Title: Drosophila melanogaster Chchd3 Coiled-coil-helix-coiled-coil-helix domain containing 3

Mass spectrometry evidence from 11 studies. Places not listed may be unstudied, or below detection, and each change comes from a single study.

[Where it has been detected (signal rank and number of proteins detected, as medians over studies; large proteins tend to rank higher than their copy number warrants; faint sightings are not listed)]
• flight muscle; no. 250 of 2200 (1 study)
• head; no. 750 of 5100 (2 studies, 670 to 820)
• whole body; no. 740 of 4300 (2 studies, 640 to 840)
• larva; no. 1100 of 5100 (2 studies, 890 to 1300)
• prepupa; no. 1300 of 6900 (1 study)
• testis; no. 1600 of 5700 (1 study)

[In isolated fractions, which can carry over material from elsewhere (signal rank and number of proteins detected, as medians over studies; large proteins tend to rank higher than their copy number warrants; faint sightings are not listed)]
• Kc167 cells, nucleus; no. 350 of 3600 (1 study)
• brain, mitochondria; no. 540 of 2000 (1 study)

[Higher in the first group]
• P. entomophila infection (6 h) vs uninfected — dissected guts of adult male Drosophila melanogaster — 2× (n=5)
• P. entomophila infection (16 h) vs uninfected — dissected guts of adult male Drosophila melanogaster — 2.4× (n=5)
• P. entomophila infection (16 h) vs uninfected — dissected guts of adult female Drosophila melanogaster — 1.8× (n=5)

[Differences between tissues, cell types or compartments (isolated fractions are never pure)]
• jump muscle vs flight muscle — Drosophila melanogaster — 4.4× lower (n=2)